## Alg12 (Dol-P-Man:Man(7)GlcNAc(2)-PP-Dol alpha-1,6-mannosyltransferase) in Mus musculus [Q8VDB2]

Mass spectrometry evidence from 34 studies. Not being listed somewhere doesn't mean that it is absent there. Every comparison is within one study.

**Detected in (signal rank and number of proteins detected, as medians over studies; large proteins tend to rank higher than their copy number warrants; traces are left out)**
- liver | #3400 of 7100 (11 studies, middle half 2600 to 3900)
- microglia | #3100 of 6000 (3 studies, 2400 to 5500)
- NSC-34 cells | #3400 of 6300 (1 study)
- pancreas | #3800 of 7400 (2 studies, 3100 to 4500)
- pancreatic islets | #4100 of 8400 (3 studies, 3800 to 5200)
- N9 microglia | #3600 of 6300 (1 study)
- cortical astrocytes | #3800 of 6500 (1 study)
- kidney glomerulus | #4400 of 8800 (1 study)
- adipose tissue | #3900 of 6500 (1 study)
- brain endothelial cells | #4200 of 7200 (1 study)
- small intestine | #4300 of 6900 (1 study)
- peritoneal macrophages | #4700 of 6800 (1 study)
- spinal cord macrophages | #5500 of 8400 (1 study)
- glomeruli | #6100 of 9700 (1 study)
- thoracic aorta | #5500 of 7900 (1 study)
- MIN6 cells | #5700 of 8300 (1 study)
- spleen | #5900 of 8700 (2 studies, 5700 to 6100)
- lung | #6500 of 9700 (1 study)

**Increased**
- primary CD4+ T cells from mice transduced with an empty vector; CD3/CD28 activation for 48 h vs non-stimulated, empty vector: 1.5-fold (n=4)

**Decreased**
- primary B cells from mouse lymph nodes; activated vs naive: 1.5-fold (n=3)
- B cells purified from lymph nodes of adult C57BL/6 mice; anti-IgM (40 h) vs naive: 3.2-fold (n=3)
- B cells purified from lymph nodes of adult C57BL/6 mice; anti-IgM + anti-CD40 + IL-4 (40 h) vs naive: 1.9-fold (n=3)
- B cells purified from lymph nodes of adult C57BL/6 mice; anti-IgM + IL-4 (40 h) vs naive: 1.6-fold (n=3)
- liver of mice; high-fat diet vs normal chow diet: 1.6-fold (n=8)

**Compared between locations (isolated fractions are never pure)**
- Mus musculus; liver vs brain: 2-fold higher (n=2)